xseA, Exodeoxyribonuclease 7 large subunit, Pseudomonas aeruginosa

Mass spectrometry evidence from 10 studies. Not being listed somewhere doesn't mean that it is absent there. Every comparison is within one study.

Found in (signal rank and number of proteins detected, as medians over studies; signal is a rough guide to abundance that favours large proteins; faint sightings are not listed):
cultured cells (Pseudomonas aeruginosa with Pseudomonas phage phiKZ)	#1500 of 3000 (2 studies, 1300 to 1800)
cultured cells	#1600 of 3000 (8 studies, middle half 1400 to 2200)
cultured cells (Pseudomonas aeruginosa with Pseudomonas phage WCHPA-P1)	#2200 of 3400 (1 study)

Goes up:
Pseudomonas aeruginosa UCBPP-PA14 cells in MOPS minimal medium | nutrient-replete growth vs 48 h nitrogen starvation | 2.1x (n=4)